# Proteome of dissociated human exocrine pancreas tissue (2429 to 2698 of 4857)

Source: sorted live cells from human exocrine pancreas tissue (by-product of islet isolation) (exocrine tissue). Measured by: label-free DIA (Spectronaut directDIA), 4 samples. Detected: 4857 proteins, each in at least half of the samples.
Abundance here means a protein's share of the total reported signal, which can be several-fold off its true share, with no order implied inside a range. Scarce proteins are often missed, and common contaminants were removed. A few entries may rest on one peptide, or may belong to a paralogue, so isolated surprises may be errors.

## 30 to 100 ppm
A1CF APOBEC1 complementation factor [Q9NQ94]
AAK1 AP2-associated protein kinase 1 [Q2M2I8]
AARSD1 Alanyl-tRNA editing protein Aarsd1 [Q9BTE6]
ACAD8 Isobutyryl-CoA dehydrogenase, mitochondrial [Q9UKU7]
ACY3 N-acyl-aromatic-L-amino acid amidohydrolase (carboxylate-forming) [Q96HD9]
ADPRS ADP-ribosylhydrolase ARH3 [Q9NX46]
ADRM1 Proteasomal ubiquitin receptor ADRM1 [Q16186]
AGL Glycogen debranching enzyme [P35573]
AKR1B10 Aldo-keto reductase family 1 member B10 [O60218]
ALG14 UDP-N-acetylglucosamine transferase subunit ALG14 [Q96F25]
AP1S1 AP-1 complex subunit sigma-1A [P61966]
APIP Methylthioribulose-1-phosphate dehydratase [Q96GX9]
AQP8 Aquaporin-8 [O94778]
ARFIP2 Arfaptin-2 [P53365]
ARL2 ADP-ribosylation factor-like protein 2 [P36404]
ARL6IP1 ADP-ribosylation factor-like protein 6-interacting protein 1 [Q15041]
ARSL Arylsulfatase L [P51690]
ATG7 Ubiquitin-like modifier-activating enzyme ATG7 [O95352]
ATP1B3 Sodium/potassium-transporting ATPase subunit beta-3 [P54709]
B4GALT1 Beta-1,4-galactosyltransferase 1 [P15291]
BAG1 BAG family molecular chaperone regulator 1 [Q99933]
BAG6 Large proline-rich protein BAG6 [P46379]
BAX Apoptosis regulator BAX [Q07812]
BCAM Basal cell adhesion molecule [P50895]
BCAP29 B-cell receptor-associated protein 29 [Q9UHQ4]
BCCIP BRCA2 and CDKN1A-interacting protein [Q9P287]
BLMH Bleomycin hydrolase [Q13867]
BPNT1 3'(2'),5'-bisphosphate nucleotidase 1 [O95861]
BRIX1 Ribosome biogenesis protein BRX1 homolog [Q8TDN6]
BRK1 Protein BRICK1 [Q8WUW1]
CAB39 Calcium-binding protein 39 [Q9Y376]
CCNY Cyclin-Y [Q8ND76]
CD46 Membrane cofactor protein [P15529]
CDC73 Parafibromin [Q6P1J9]
CETN2 Centrin-2 [P41208]
CHMP5 Charged multivesicular body protein 5 [Q9NZZ3]
CIAO1 Probable cytosolic iron-sulfur protein assembly protein CIAO1 [O76071]
CIAO2B Cytosolic iron-sulfur assembly component 2B [Q9Y3D0]
CIAPIN1 Anamorsin [Q6FI81]
CISD3 CDGSH iron-sulfur domain-containing protein 3, mitochondrial [P0C7P0]
CLPB Mitochondrial disaggregase [Q9H078]
CLYBL Citramalyl-CoA lyase, mitochondrial [Q8N0X4]
CNOT1 CCR4-NOT transcription complex subunit 1 [A5YKK6]
COG7 Conserved oligomeric Golgi complex subunit 7 [P83436]
COL6A3 Collagen alpha-3(VI) chain [P12111]
COMMD10 COMM domain-containing protein 10 [Q9Y6G5]
COPS2 COP9 signalosome complex subunit 2 [P61201]
COQ9 Ubiquinone biosynthesis protein COQ9, mitochondrial [O75208]
CORO1B Coronin-1B [Q9BR76]
CORO1C Coronin-1C [Q9ULV4]
CPQ Carboxypeptidase Q [Q9Y646]
CPSF1 Cleavage and polyadenylation specificity factor subunit 1 [Q10570]
CSNK1A1 Casein kinase I isoform alpha [P48729]
CSTF1 Cleavage stimulation factor subunit 1 [Q05048]
CSTF2 Cleavage stimulation factor subunit 2 [P33240]
CUL1 Cullin-1 [Q13616]
DAB2 Disabled homolog 2 [P98082]
DAG1 Dystroglycan 1 [Q14118]
DCTD Deoxycytidylate deaminase [P32321]
DNAJC9 DnaJ homolog subfamily C member 9 [Q8WXX5]
DST Dystonin [Q03001]
EIF1AY Eukaryotic translation initiation factor 1A, Y-chromosomal [O14602]
EML1 Echinoderm microtubule-associated protein-like 1 [O00423]
EPB41L5 Band 4.1-like protein 5 [Q9HCM4]
EPDR1 Mammalian ependymin-related protein 1 [Q9UM22]
EPS15 Epidermal growth factor receptor substrate 15 [P42566]
EXOSC1 Exosome complex component CSL4 [Q9Y3B2]
FAM107B Protein FAM107B [Q9H098]
FASN Fatty acid synthase [P49327]
FERMT1 Fermitin family homolog 1 [Q9BQL6]
FHL1 Four and a half LIM domains protein 1 [Q13642]
FLYWCH2 FLYWCH family member 2 [Q96CP2]
FMC1 Protein FMC1 homolog [Q96HJ9]
FOXRED1 FAD-dependent oxidoreductase domain-containing protein 1 [Q96CU9]
FSCN1 Fascin [Q16658]
FTO Alpha-ketoglutarate-dependent dioxygenase FTO [Q9C0B1]
FXN Frataxin, mitochondrial [Q16595]
FXR1 RNA-binding protein FXR1 [P51114]
G3BP1 Ras GTPase-activating protein-binding protein 1 [Q13283]
GGH Gamma-glutamyl hydrolase [Q92820]
GGT1 Glutathione hydrolase 1 proenzyme [P19440]
GLTP Glycolipid transfer protein [Q9NZD2]
GNL3 Guanine nucleotide-binding protein-like 3 [Q9BVP2]
GOLPH3L Golgi phosphoprotein 3-like [Q9H4A5]
GON7 EKC/KEOPS complex subunit GON7 [Q9BXV9]
GOSR1 Golgi SNAP receptor complex member 1 [O95249]
GSTZ1 Maleylacetoacetate isomerase [O43708]
GTF2B Transcription initiation factor IIB [Q00403]
HDGFL3 Hepatoma-derived growth factor-related protein 3 [Q9Y3E1]
HK2 Hexokinase-2 [P52789]
HNRNPLL Heterogeneous nuclear ribonucleoprotein L-like [Q8WVV9]
IDUA Alpha-L-iduronidase [P35475]
IGFBP2 Insulin-like growth factor-binding protein 2 [P18065]
IRGQ Immunity-related GTPase family Q protein [Q8WZA9]
ITGA2 Integrin alpha-2 [P17301]
ITGB4 Integrin beta-4 [P16144]
ITPR2 Inositol 1,4,5-trisphosphate-gated calcium channel ITPR2 [Q14571]
ITSN2 Intersectin-2 [Q9NZM3]
KBTBD11 Kelch repeat and BTB domain-containing protein 11 [O94819]
KRAS GTPase KRas [P01116]
LACTB Serine beta-lactamase-like protein LACTB, mitochondrial [P83111]
LACTB2 Endoribonuclease LACTB2 [Q53H82]
LGALS8 Galectin-8 [O00214]
LNPEP Leucyl-cystinyl aminopeptidase [Q9UIQ6]
LSP1 Lymphocyte-specific protein 1 [P33241]
LUC7L3 Luc7-like protein 3 [O95232]
LXN Latexin [Q9BS40]
LZTFL1 Leucine zipper transcription factor-like protein 1 [Q9NQ48]
MACF1 Microtubule-actin cross-linking factor 1, isoforms 1/2/3/4/5 [Q9UPN3]
MAPK13 Mitogen-activated protein kinase 13 [O15264]
MAPRE2 Microtubule-associated protein RP/EB family member 2 [Q15555]
MARK2 Serine/threonine-protein kinase MARK2 [Q7KZI7]
ME1 NADP-dependent malic enzyme [P48163]
MEMO1 Protein MEMO1 [Q9Y316]
MGST3 Glutathione S-transferase 3, mitochondrial [O14880]
MROH1 Maestro heat-like repeat-containing protein family member 1 [Q8NDA8]
MRPL11 Large ribosomal subunit protein uL11m [Q9Y3B7]
MRPL13 Large ribosomal subunit protein uL13m [Q9BYD1]
MRPL22 Large ribosomal subunit protein uL22m [Q9NWU5]
MRPL40 Large ribosomal subunit protein mL40 [Q9NQ50]
MRPL9 Large ribosomal subunit protein bL9m [Q9BYD2]
MRPS15 Small ribosomal subunit protein uS15m [P82914]
MRPS17 Small ribosomal subunit protein uS17m [Q9Y2R5]
MRPS22 Small ribosomal subunit protein mS22 [P82650]
MRPS24 Small ribosomal subunit protein uS3m [Q96EL2]
MSH2 DNA mismatch repair protein Msh2 [P43246]
MTOR Serine/threonine-protein kinase mTOR [P42345]
MYD88 Myeloid differentiation primary response protein MyD88 [Q99836]
MYO18A Unconventional myosin-XVIIIa [Q92614]
MYO1E Unconventional myosin-Ie [Q12965]
MYO5B Unconventional myosin-Vb [Q9ULV0]
NAE1 NEDD8-activating enzyme E1 regulatory subunit [Q13564]
NCSTN Nicastrin [Q92542]
NDUFB7 NADH dehydrogenase [ubiquinone] 1 beta subcomplex subunit 7 [P17568]
NECTIN2 Nectin-2 [Q92692]
NFIA Nuclear factor 1 A-type [Q12857]
NFKB1 Nuclear factor NF-kappa-B p105 subunit [P19838]
NOP16 Nucleolar protein 16 [Q9Y3C1]
NOP2 28S rRNA (cytosine(4447)-C(5))-methyltransferase [P46087]
NPEPL1 Probable aminopeptidase NPEPL1 [Q8NDH3]
NTPCR Cancer-related nucleoside-triphosphatase [Q9BSD7]
NUP107 Nuclear pore complex protein Nup107 [P57740]
NUP133 Nuclear pore complex protein Nup133 [Q8WUM0]
NUP160 Nuclear pore complex protein Nup160 [Q12769]
NUP37 Nucleoporin Nup37 [Q8NFH4]
NUP58 Nucleoporin p58/p45 [Q9BVL2]
OPLAH 5-oxoprolinase [O14841]
OSBPL8 Oxysterol-binding protein-related protein 8 [Q9BZF1]
PACS1 Phosphofurin acidic cluster sorting protein 1 [Q6VY07]
PARN Poly(A)-specific ribonuclease PARN [O95453]
PCYT2 Ethanolamine-phosphate cytidylyltransferase [Q99447]
PDHX Pyruvate dehydrogenase protein X component, mitochondrial [O00330]
PDK2 [Pyruvate dehydrogenase (acetyl-transferring)] kinase isozyme 2, mitochondrial [Q15119]
PDS5A Sister chromatid cohesion protein PDS5 homolog A [Q29RF7]
PDXP Chronophin [Q96GD0]
PEA15 Astrocytic phosphoprotein PEA-15 [Q15121]
PFDN2 Prefoldin subunit 2 [Q9UHV9]
PFDN5 Prefoldin subunit 5 [Q99471]
PHKB Phosphorylase b kinase regulatory subunit beta [Q93100]
PICALM Phosphatidylinositol-binding clathrin assembly protein [Q13492]
PIGK GPI-anchor transamidase [Q92643]
PIK3C3 Phosphatidylinositol 3-kinase catalytic subunit type 3 [Q8NEB9]
PITHD1 PITH domain-containing protein 1 [Q9GZP4]
PITPNB Phosphatidylinositol transfer protein beta isoform [P48739]
PKN2 Serine/threonine-protein kinase N2 [Q16513]
POLR2L DNA-directed RNA polymerases I, II, and III subunit RPABC5 [P62875]
POR NADPH--cytochrome P450 reductase [P16435]
PPAT Amidophosphoribosyltransferase [Q06203]
PPM1G Protein phosphatase 1G [O15355]
PPP1R1B Protein phosphatase 1 regulatory subunit 1B [Q9UD71]
PPP6R3 Serine/threonine-protein phosphatase 6 regulatory subunit 3 [Q5H9R7]
PQBP1 Polyglutamine-binding protein 1 [O60828]
PRKAA1 5'-AMP-activated protein kinase catalytic subunit alpha-1 [Q13131]
PRPS1 Ribose-phosphate pyrophosphokinase 1 [P60891]
PRPS2 Ribose-phosphate pyrophosphokinase 2 [P11908]
PTDSS2 Phosphatidylserine synthase 2 [Q9BVG9]
PTGR1 Prostaglandin reductase 1 [Q14914]
PTGR3 Prostaglandin reductase 3 [Q8N4Q0]
PTPN6 Tyrosine-protein phosphatase non-receptor type 6 [P29350]
PYCR1 Pyrroline-5-carboxylate reductase 1, mitochondrial [P32322]
Q6ZSR9 Uncharacterized protein FLJ45252
RAB13 Ras-related protein Rab-13 [P51153]
RAB27B Ras-related protein Rab-27B [O00194]
RAB3GAP2 Rab3 GTPase-activating protein non-catalytic subunit [Q9H2M9]
RAB8A Ras-related protein Rab-8A [P61006]
RABAC1 Prenylated Rab acceptor protein 1 [Q9UI14]
RABGAP1 Rab GTPase-activating protein 1 [Q9Y3P9]
RBM10 RNA-binding protein 10 [P98175]
RBM3 RNA-binding protein 3 [P98179]
RFT1 Man(5)GlcNAc(2)-PP-dolichol translocation protein RFT1 [Q96AA3]
RHOT1 Mitochondrial Rho GTPase 1 [Q8IXI2]
RIC8A Chaperone Ric-8A [Q9NPQ8]
RIOX1 Ribosomal oxygenase 1 [Q9H6W3]
RMDN1 Regulator of microtubule dynamics protein 1 [Q96DB5]
RNF40 E3 ubiquitin-protein ligase BRE1B [O75150]
RPL7L1 Ribosomal protein uL30-like [Q6DKI1]
RPLP0P6 Putative ribosomal protein uL10-like [Q8NHW5]
RPS6KA3 Ribosomal protein S6 kinase alpha-3 [P51812]
RRP9 U3 small nucleolar RNA-interacting protein 2 [O43818]
S100A12 Protein S100-A12 [P80511]
SCAF4 SR-related and CTD-associated factor 4 [O95104]
SCD5 Stearoyl-CoA desaturase 5 [Q86SK9]
SDCBP Syntenin-1 [O00560]
SF3A2 Splicing factor 3A subunit 2 [Q15428]
SFN 14-3-3 protein sigma [P31947]
SGPL1 Sphingosine-1-phosphate lyase 1 [O95470]
SIL1 Nucleotide exchange factor SIL1 [Q9H173]
SLC12A4 Solute carrier family 12 member 4 [Q9UP95]
SLC30A1 Proton-coupled zinc antiporter SLC30A1 [Q9Y6M5]
SLC37A4 Glucose-6-phosphate exchanger SLC37A4 [O43826]
SLC39A11 Zinc transporter ZIP11 [Q8N1S5]
SLCO2A1 Solute carrier organic anion transporter family member 2A1 [Q92959]
SLK STE20-like serine/threonine-protein kinase [Q9H2G2]
SLTM SAFB-like transcription modulator [Q9NWH9]
SMARCA2 SWI/SNF-related matrix-associated actin-dependent regulator of chromatin subfamily A member 2 [P51531]
SMS Spermine synthase [P52788]
SNRPF Small nuclear ribonucleoprotein F [P62306]
SRSF5 Serine/arginine-rich splicing factor 5 [Q13243]
ST6GALNAC1 Alpha-N-acetylgalactosaminide alpha-2,6-sialyltransferase 1 [Q9NSC7]
STMN1 Stathmin [P16949]
STOM Stomatin [P27105]
STX10 Syntaxin-10 [O60499]
STX4 Syntaxin-4 [Q12846]
STX8 Syntaxin-8 [Q9UNK0]
STXBP3 Syntaxin-binding protein 3 [O00186]
SUPT5H Transcription elongation factor SPT5 [O00267]
SYAP1 Synapse-associated protein 1 [Q96A49]
SYNGR1 Synaptogyrin-1 [O43759]
TACO1 Translational activator of cytochrome c oxidase 1 [Q9BSH4]
TAGLN Transgelin [Q01995]
TAP2 Antigen peptide transporter 2 [Q03519]
TBC1D23 TBC1 domain family member 23 [Q9NUY8]
TBCB Tubulin-folding cofactor B [Q99426]
TBCD Tubulin-specific chaperone D [Q9BTW9]
TBL1XR1 F-box-like/WD repeat-containing protein TBL1XR1 [Q9BZK7]
TCEA3 Transcription elongation factor A protein 3 [O75764]
TCERG1 Transcription elongation regulator 1 [O14776]
TELO2 Telomere length regulation protein TEL2 homolog [Q9Y4R8]
TESC Calcineurin B homologous protein 3 [Q96BS2]
THNSL1 Threonine synthase-like 1 [Q8IYQ7]
THOC2 THO complex subunit 2 [Q8NI27]
THYN1 Thymocyte nuclear protein 1 [Q9P016]
TIMM8A Mitochondrial import inner membrane translocase subunit Tim8 A [O60220]
TLR3 Toll-like receptor 3 [O15455]
TNS3 Tensin-3 [Q68CZ2]
TOMM40 Mitochondrial import receptor subunit TOM40 homolog [O96008]
TOP2B DNA topoisomerase 2-beta [Q02880]
TP53BP1 TP53-binding protein 1 [Q12888]
TRA2A Transformer-2 protein homolog alpha [Q13595]
TRIR Telomerase RNA component interacting RNase [Q9BQ61]
TRRAP Transformation/transcription domain-associated protein [Q9Y4A5]
UAP1 UDP-N-acetylhexosamine pyrophosphorylase [Q16222]
UBE2Z Ubiquitin-conjugating enzyme E2 Z [Q9H832]
UBQLN1 Ubiquilin-1 [Q9UMX0]
UBXN1 UBX domain-containing protein 1 [Q04323]
UQCRFS1 Cytochrome b-c1 complex subunit Rieske, mitochondrial [P47985]
USP47 Ubiquitin carboxyl-terminal hydrolase 47 [Q96K76]
USP9X Ubiquitin carboxyl-terminal hydrolase 9X [Q93008]
UTP4 U3 small nucleolar RNA-associated protein 4 homolog [Q969X6]
VAV2 Guanine nucleotide exchange factor VAV2 [P52735]
VPS25 Vacuolar protein-sorting-associated protein 25 [Q9BRG1]
VPS28 Vacuolar protein sorting-associated protein 28 homolog [Q9UK41]
VTA1 Vacuolar protein sorting-associated protein VTA1 homolog [Q9NP79]
VWA5A von Willebrand factor A domain-containing protein 5A [O00534]
WASHC4 WASH complex subunit 4 [Q2M389]
WDR18 WD repeat-containing protein 18 [Q9BV38]
WDR75 WD repeat-containing protein 75 [Q8IWA0]
XRCC1 DNA repair protein XRCC1 [P18887]
YIF1A Protein YIF1A [O95070]
YTHDC1 YTH domain-containing protein 1 [Q96MU7]